== Protein content of whole adult Caenorhabditis elegans on control (tag-208) RNAi (1 to 248 of 4477) ==

Adult C. elegans were fed bacteria expressing double-stranded RNA against tag-208, a control knockdown in a study of peroxisomal retrograde signalling. In that study, the comparison group was knockdown of prx-5, the worm PEX5 receptor that imports matrix proteins into peroxisomes, which triggers a stress response to failed peroxisomal import. Whole animals were lysed and their proteins measured by label-free mass spectrometry.

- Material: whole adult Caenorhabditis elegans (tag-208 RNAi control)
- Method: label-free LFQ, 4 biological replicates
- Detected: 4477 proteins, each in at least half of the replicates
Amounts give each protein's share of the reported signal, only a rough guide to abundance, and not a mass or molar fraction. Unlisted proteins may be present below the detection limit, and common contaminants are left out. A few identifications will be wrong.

1. lev-11, Tropomyosin isoforms a/b/d/f | 1.9%
2. unc-54, Myosin-4 | 1.9%
3. vit-3, Vitellogenin-3 | 1.6%
4. vit-2, Vitellogenin-2 | 1.2%
5. eef-1A.1, Elongation factor 1-alpha | 1.1%
6. act-4, Actin-4 | 1.1%
7. vit-6, Vitellogenin-6 | 1.1%
8. eef-2, Elongation factor 2 | 1.1%
9. hsp-1, Heat shock protein hsp-1 | 0.99%
10. ahcy-1, Adenosylhomocysteinase | 0.97%
11. unc-15, Paramyosin | 0.93%
12. mlc-3, Myosin, essential light chain | 0.84%
13. hsp-90, Heat shock protein 90 | 0.7%
14. F46H5.3, Probable arginine kinase F46H5.3 | 0.66%
15. atp-2, ATP synthase subunit beta, mitochondrial | 0.64%
16. rplp-0, Large ribosomal subunit protein uL10 | 0.61%
17. far-2, Fatty-acid and retinol-binding protein 2 | 0.59%
18. atp-1, ATP synthase subunit alpha, mitochondrial | 0.53%
19. mlc-1, Myosin regulatory light chain 1 | 0.52%
20. atp-5, ATP synthase subunit | 0.5%
21. tct-1, Translationally-controlled tumor protein homolog | 0.49%
22. npa-1, Nematode Polyprotein Allergen related | 0.49%
23. pdi-2, Protein disulfide-isomerase 2 | 0.45%
24. rpl-7, Large ribosomal subunit protein uL30 | 0.44%
25. clik-1, CaLponIn-liKe proteins | 0.42%
26. far-1, Fatty-acid and retinol-binding protein 1 | 0.42%
27. lea-1, Plant Late Embryo Abundant (LEA) related | 0.42%
28. rpl-4, Large ribosomal subunit protein uL4 | 0.41%
29. icd-1, Transcription factor BTF3 homolog | 0.41%
30. atp-4, ATP synthase subunit | 0.4%
31. hsp-60, Chaperonin homolog Hsp-60, mitochondrial | 0.4%
32. vgln-1, ViGiLN homolog | 0.4%
33. rps-3A, Small ribosomal subunit protein eS1 | 0.4%
34. tbb-2, Tubulin beta-2 chain | 0.4%
35. rplp-1, Large ribosomal subunit protein P1 | 0.38%
36. rps-12, Small ribosomal subunit protein eS12 | 0.38%
37. rps-2, Small ribosomal subunit protein uS5 | 0.37%
38. ant-1.1, Adenine Nucleotide Translocator | 0.37%
39. unc-87, Protein unc-87 | 0.37%
40. gdh-1, Glutamate dehydrogenase | 0.36%
41. rpl-5, Large ribosomal subunit protein uL18 | 0.35%
42. rps-4, Small ribosomal subunit protein eS4 | 0.35%
43. gpd-3/gpd-2, Glyceraldehyde-3-phosphate dehydrogenase 3 | 0.34%
44. par-5, 14-3-3-like protein 1 | 0.34%
45. lfi-1, Lin-5 (Five) Interacting protein | 0.33%
46. sams-1, Probable S-adenosylmethionine synthase 1 | 0.33%
47. rpl-10L, Large ribosomal subunit protein uL16 | 0.32%
48. tkt-1, TransKeTolase homolog | 0.31%
49. mup-2, Troponin T | 0.31%
50. vig-1, VIG (Drosophila Vasa Intronic Gene) ortholog | 0.31%
51. dct-16, DAF-16/FOXO Controlled, germline Tumor affecting | 0.31%
52. hsp-6, Heat shock protein hsp-6 | 0.31%
53. rpl-17, Large ribosomal subunit protein uL22 | 0.31%
54. mel-32, Serine hydroxymethyltransferase | 0.31%
55. nlp-77, Neuropeptide-Like Protein | 0.31%
56. enol-1, Enolase | 0.3%
57. mdh-2, Malate dehydrogenase, mitochondrial | 0.3%
58. vha-13, V-type proton ATPase catalytic subunit A | 0.29%
59. aldo-2, Fructose-bisphosphate aldolase 2 | 0.29%
60. rpl-3, Large ribosomal subunit protein uL3 | 0.29%
61. CELE_ZC247.1, 63 kDa sperm flagellar membrane protein | 0.29%
62. vit-5, Vitellogenin-5 | 0.28%
63. hsp-3, Heat shock 70 kDa protein C | 0.28%
64. mai-2, ATPase inhibitor mai-2, mitochondrial | 0.27%
65. rplp-2.1, Large ribosomal subunit protein P2 | 0.27%
66. nap-1, Nucleosome Assembly Protein | 0.26%
67. alh-8, Probable methylmalonate-semialdehyde/malonate-semialdehyde dehydrogenase [acylating], mitochondrial | 0.26%
68. rps-28, Small ribosomal subunit protein eS28 | 0.26%
69. ifb-1, Intermediate filament protein ifb-1 | 0.26%
70. rpl-19, Large ribosomal subunit protein eL19 | 0.26%
71. rps-20, Ribosomal Protein, Small subunit | 0.26%
72. pck-2, Phosphoenolypyruvate CarboxyKinase | 0.26%
73. rack-1, Small ribosomal subunit protein RACK1 | 0.25%
74. nasp-2, NASP (Human Nuclear Autoantigenic Sperm Protein) homolog | 0.25%
75. sip-1, Stress-induced protein 1 | 0.25%
76. calu-1, CALUmenin (Calcium-binding protein) homolog | 0.25%
77. tnt-2, TropoNin T | 0.25%
78. rps-3, Small ribosomal subunit protein uS3 | 0.24%
79. aco-2, Probable aconitate hydratase, mitochondrial | 0.24%
80. msp-10/msp-32, Major sperm protein 10/36/56/76 | 0.24%
81. vha-12, V-type proton ATPase subunit B 1 | 0.24%
82. rps-0, Small ribosomal subunit protein uS2 | 0.24%
83. tsn-1, Tudor Staphylococcal Nuclease homolog | 0.23%
84. ndk-1, Nucleoside diphosphate kinase | 0.23%
85. rpl-12, Large ribosomal subunit protein uL11 | 0.23%
86. eef-1B.2, Probable elongation factor 1-beta/1-delta 2 | 0.23%
87. rpl-10a, Large ribosomal subunit protein uL1 | 0.23%
88. rpl-7A, Large ribosomal subunit protein eL8 | 0.23%
89. rps-19, Small ribosomal subunit protein eS19 | 0.22%
90. pdi-3, Protein disulfide-isomerase | 0.22%
91. crt-1, Calreticulin | 0.21%
92. rpl-13, Large ribosomal subunit protein eL13 | 0.21%
93. rpl-26, Large ribosomal subunit protein uL24 | 0.21%
94. rps-9, Small ribosomal subunit protein uS4 | 0.21%
95. tba-2, Tubulin alpha-2 chain | 0.21%
96. vdac-1, Probable voltage-dependent anion-selective channel | 0.2%
97. cyn-7, Peptidyl-prolyl cis-trans isomerase 7 | 0.2%
98. eef-1G, Probable elongation factor 1-gamma | 0.2%
99. rps-15, Small ribosomal subunit protein uS19 | 0.2%
100. pdi-1, Protein disulfide-isomerase 1 | 0.2%
101. rps-18, Ribosomal Protein, Small subunit | 0.2%
102. cey-2, C. Elegans Y-box | 0.2%
103. rps-5, Small ribosomal subunit protein uS7 | 0.2%
104. rpl-18, Large ribosomal subunit protein eL18 | 0.19%
105. cpn-3, Calponin-homology (CH) domain-containing protein | 0.19%
106. rps-11, Ribosomal Protein, Small subunit | 0.19%
107. rps-21, Small ribosomal subunit protein eS21 | 0.19%
108. iff-2, Eukaryotic translation initiation factor 5A-2 | 0.19%
109. mdh-1, Malate dehydrogenase, cytoplasmic | 0.19%
110. rps-8, Small ribosomal subunit protein eS8 | 0.19%
111. rpl-6, Large ribosomal subunit protein eL6 | 0.19%
112. CELE_W08E12.7, Peptidase M24 domain-containing protein | 0.18%
113. prdx-2, Peroxiredoxin prdx-2 | 0.18%
114. fln-1, FiLamiN (Actin binding protein) homolog | 0.18%
115. pmt-2, Phosphoethanolamine N-methyltransferase 2 | 0.18%
116. CELE_R07H5.8, Adenosine kinase | 0.18%
117. aco-1, Cytoplasmic aconitate hydratase | 0.18%
118. inf-1, Eukaryotic initiation factor 4A | 0.18%
119. rpl-8, Large ribosomal subunit protein uL2 | 0.17%
120. uba-1, UBA (Human ubiquitin) related | 0.17%
121. hip-1, Hsp-70 Interacting Protein homolog | 0.17%
122. acbp-1, Acyl-CoA-binding protein homolog 1 | 0.17%
123. hsp-110, Heat shock protein 110 | 0.17%
124. CELE_Y37E3.8, Large ribosomal subunit protein uL15 | 0.16%
125. rps-17, Small ribosomal subunit protein eS17 | 0.16%
126. cts-1, Probable citrate synthase, mitochondrial | 0.16%
127. pab-1, Polyadenylate-binding protein | 0.16%
128. eat-6, Sodium/potassium-transporting ATPase subunit alpha | 0.16%
129. rpl-21, Large ribosomal subunit protein eL21 | 0.16%
130. vit-1, Vitellogenin-1 | 0.16%
131. rps-13, Small ribosomal subunit protein uS15 | 0.15%
132. cdc-48.2, Transitional endoplasmic reticulum ATPase homolog 2 | 0.15%
133. rpl-32, Ribosomal Protein, Large subunit | 0.15%
134. idh-1, Isocitrate dehydrogenase | 0.15%
135. icd-2, Nascent polypeptide-associated complex subunit alpha | 0.15%
136. rps-6, Small ribosomal subunit protein eS6 | 0.15%
137. lmn-1, Lamin-1 | 0.15%
138. ucr-1, Cytochrome b-c1 complex subunit 1, mitochondrial | 0.15%
139. rps-27, Small ribosomal subunit protein eS27 | 0.15%
140. atp-3, ATP synthase subunit | 0.14%
141. fasn-1, Fatty Acid SyNthase | 0.14%
142. imb-3, IMportin Beta family | 0.14%
143. rps-10, Ribosomal Protein, Small subunit | 0.14%
144. F58F12.1, ATP synthase subunit delta, mitochondrial | 0.14%
145. pqn-22, Prion-like-(Q/N-rich)-domain-bearing protein | 0.14%
146. rla-2, Ribosomal protein, Large subunit, Acidic (P1) | 0.14%
147. spc-1, SPeCtrin | 0.14%
148. CELE_Y22D7AL.10, 10 kDa heat shock protein, mitochondrial | 0.13%
149. cgh-1, ATP-dependent RNA helicase cgh-1 | 0.13%
150. pygl-1, Alpha-1,4 glucan phosphorylase | 0.13%
151. act-5, Actin | 0.13%
152. rps-14, Small ribosomal subunit protein uS11 | 0.13%
153. rps-16, Small ribosomal subunit protein uS9 | 0.13%
154. pyp-1, Inorganic pyrophosphatase 1 | 0.13%
155. F27D4.1, Probable electron transfer flavoprotein subunit alpha, mitochondrial | 0.13%
156. his-11/his-4/his-48/…, Histone H2B 1 | 0.13%
157. ssb-1, Sjogren Syndrome antigen B homolog | 0.12%
158. rbm-3.2, RNA Binding Motif protein homolog | 0.12%
159. glp-4, Valine--tRNA ligase | 0.12%
160. cct-8, T-complex protein 1 subunit theta | 0.12%
161. chc-1, Probable clathrin heavy chain 1 | 0.12%
162. tcc-1, Transmembrane and Coiled-Coil protein | 0.12%
163. lec-1, Galectin | 0.12%
164. ubq-2/ubq-1, Ubiquitin-ribosomal protein eL40 fusion protein | 0.12%
165. pud-2.1, Protein Up-regulated in Daf-2(Gf) | 0.12%
166. rpl-28, Large ribosomal subunit protein eL28 | 0.12%
167. rpl-23, Large ribosomal subunit protein uL14 | 0.12%
168. rpl-23A.2, Large ribosomal subunit protein uL23B | 0.12%
169. ola-1, Obg-like ATPase 1 | 0.11%
170. acdh-1, Acyl CoA DeHydrogenase | 0.11%
171. ftt-2, 14-3-3-like protein 2 | 0.11%
172. pyk-1, Pyruvate kinase | 0.11%
173. rps-7, Small ribosomal subunit protein eS7 | 0.11%
174. mig-6, Papilin | 0.11%
175. msra-1, Methionine Sulfoxide Reductase A | 0.11%
176. rpl-34, Ribosomal Protein, Large subunit | 0.11%
177. C07D8.6, NADP-dependent oxidoreductase domain-containing protein | 0.11%
178. ret-1, Reticulon-like protein | 0.11%
179. cpl-1, Cathepsin L-like | 0.11%
180. ech-6, Probable enoyl-CoA hydratase, mitochondrial | 0.11%
181. car-1, Protein LSM14 homolog car-1 | 0.11%
182. rpl-36, Large ribosomal subunit protein eL36 | 0.11%
183. nol-58, NucleOLar protein | 0.11%
184. cct-3, T-complex protein 1 subunit gamma | 0.11%
185. ftn-2, Ferritin | 0.11%
186. alh-1, ALdehyde deHydrogenase | 0.11%
187. cct-2, T-complex protein 1 subunit beta | 0.1%
188. lbp-6, Fatty acid-binding protein homolog 6 | 0.1%
189. prdx-3, Probable peroxiredoxin prdx-3 | 0.1%
190. pgk-1, Probable phosphoglycerate kinase | 0.1%
191. pck-1, Phosphoenolypyruvate CarboxyKinase | 0.1%
192. dim-1, Disorganized muscle protein 1 | 0.1%
193. rpl-13A, Large ribosomal subunit protein uL13 | 0.1%, seen in 3 of 4
194. rpl-18A, Large ribosomal subunit protein eL20 | 0.1%
195. ctsa-1.1, Serine carboxypeptidase ctsa-1.1 | 0.1%
196. vha-11, V-type proton ATPase subunit C | 0.1%
197. fum-1, Probable fumarate hydratase, mitochondrial | 0.1%
198. F37C4.5, Protein F37C4.5 | 0.1%
199. pod-2, Acetyl-CoA carboxylase | 0.1%, seen in 3 of 4
200. rps-22, Ribosomal Protein, Small subunit | 0.099%
201. cyn-5, Peptidyl-prolyl cis-trans isomerase 5 | 0.099%
202. rpl-22, Large ribosomal subunit protein eL22 | 0.098%
203. alh-9, Putative aldehyde dehydrogenase family 7 member A1 homolog | 0.098%
204. CELE_Y43F8B.1, MIF4G domain-containing protein | 0.098%
205. lec-2, 32 kDa GBP | 0.096%
206. sod-1, Superoxide dismutase [Cu-Zn] | 0.095%
207. unc-27, Troponin I 2 | 0.095%
208. ears-1, Glutamyl(E) Amino-acyl tRNA Synthetase | 0.095%
209. aldo-1, Fructose-bisphosphate aldolase 1 | 0.094%
210. F01G4.6, Phosphate carrier protein, mitochondrial | 0.093%, seen in 3 of 4
211. nmy-1, Non-muscle MYosin | 0.093%
212. nuo-5, NADH Ubiquinone Oxidoreductase | 0.093%
213. dld-1, Dihydrolipoyl dehydrogenase, mitochondrial | 0.092%
214. rps-26, Small ribosomal subunit protein eS26 | 0.092%
215. cct-5, T-complex protein 1 subunit epsilon | 0.091%
216. vab-10, Spectrin beta chain | 0.091%
217. cct-6, T-complex protein 1 subunit zeta | 0.09%
218. CELE_F59B1.2, Secreted protein | 0.09%
219. gta-1, Probable 4-aminobutyrate aminotransferase, mitochondrial | 0.09%
220. sgt-1, Small Glutamine-rich Tetratrico repeat protein | 0.09%
221. ogdh-1, 2-oxoglutarate dehydrogenase, mitochondrial | 0.09%
222. pes-9, Patterned Expression Site | 0.09%
223. ech-1.2, Enoyl-CoA Hydratase | 0.089%
224. enpl-1, Endoplasmin homolog | 0.089%
225. fkb-2, Peptidylprolyl isomerase | 0.089%
226. asb-2, ATP synthase F(0) complex subunit B2, mitochondrial | 0.089%
227. egl-45, Eukaryotic translation initiation factor 3 subunit A | 0.089%
228. vha-8, V-type proton ATPase subunit E | 0.088%
229. CELE_Y69A2AR.18, F-ATPase gamma subunit | 0.087%
230. rme-1, Receptor Mediated Endocytosis | 0.087%
231. cct-7, Chaperonin Containing TCP-1 | 0.087%
232. iff-1, Eukaryotic translation initiation factor 5A-1 | 0.087%
233. kars-1, Lysine--tRNA ligase | 0.087%
234. pcca-1, Propionyl-CoA carboxylase alpha chain, mitochondrial | 0.087%
235. kat-1, Acetyl-CoA acetyltransferase homolog, mitochondrial | 0.086%
236. lap-2, Putative aminopeptidase W07G4.4 | 0.086%
237. rpl-35, Large ribosomal subunit protein uL29 | 0.084%
238. rpl-15, Large ribosomal subunit protein eL15 | 0.084%
239. snu-13, Small nuclear ribonucleoprotein associated homolog 13 | 0.084%
240. CELE_F49E2.5, Nucleolar protein 16 | 0.084%
241. nol-56, Nucleolar protein 56 | 0.084%
242. myo-2, Myosin-2 | 0.083%
243. C23G10.2, RutC family protein C23G10.2 | 0.083%
244. CELE_F32H5.3, FMRF-Like Peptide | 0.082%, seen in 3 of 4
245. pam-1, Puromycin-sensitive aminopeptidase | 0.082%
246. hpo-34, ZM domain-containing protein | 0.081%
247. acaa-2, ACetyl-CoA Acyltransferase 2 homolog | 0.081%
248. gln-3, Glutamine synthetase | 0.08%

Body-wall muscle proteins lead the list: tropomyosin, myosin heavy chain unc-54, paramyosin and myosin light chains. The yolk proteins vitellogenin-2, -3 and -6 are also among the most abundant; they are made in the intestine of adult hermaphrodites and passed to oocytes. Translation factors, chaperones, ribosomal proteins and mitochondrial ATP synthase subunits make up much of the rest.